**PA5232, Multidrug resistance protein MdtA-like alpha-helical hairpin domain-containing protein, Pseudomonas aeruginosa**

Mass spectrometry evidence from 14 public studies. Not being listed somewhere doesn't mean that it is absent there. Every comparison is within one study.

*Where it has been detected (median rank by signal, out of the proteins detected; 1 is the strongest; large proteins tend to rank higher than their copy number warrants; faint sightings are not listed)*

  cultured cells (Pseudomonas aeruginosa with Pseudomonas phage WCHPA-P1); #210 of 3400 (1 study)
  cultured cells (Pseudomonas aeruginosa with Pseudomonas phage phiKZ); #680 of 3300 (1 study)
  cultured cells; #810 of 2800 (9 studies, middle half 540 to 930)
  intracellular in epithelial cells (Pseudomonas aeruginosa with Homo sapiens); #1400 of 4200 (1 study)

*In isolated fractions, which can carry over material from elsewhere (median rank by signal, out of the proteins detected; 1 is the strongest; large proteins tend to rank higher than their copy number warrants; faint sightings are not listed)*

  cultured cells, extracellular vesicles; #360 of 1500 (2 studies, 200 to 520)
  cultured cells, soluble fraction; #530 of 2200 (1 study)

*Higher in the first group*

  hydrogen peroxide (2 h) vs untreated 2 h control — Pseudomonas aeruginosa clinical isolate LESB58 grown in cation-adjusted Mueller-Hinton broth — 1.8× (n=4)
  carbenicillin (4 h) vs untreated 4 h control — Pseudomonas aeruginosa clinical isolate LESB58 grown in cation-adjusted Mueller-Hinton broth — 1.8× (n=4)
  carbenicillin (4 h) vs untreated 4 h control — Pseudomonas aeruginosa clinical isolate LESlike1 grown in cation-adjusted Mueller-Hinton broth — 1.6× (n=4)
  oxaborole-resistant mutant 10 vs wild type — Pseudomonas aeruginosa cultured in LB medium to early stationary phase — 1.8× (n=4)
  oxaborole-resistant mutant 11 vs wild type — Pseudomonas aeruginosa cultured in LB medium to early stationary phase — 1.6× (n=4)

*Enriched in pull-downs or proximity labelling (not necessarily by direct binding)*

  heme probe IW02 vs DMSO — probe-labelled, biotin-enriched proteins from Pseudomonas aeruginosa PAO1 cells — 2.5× (n=4)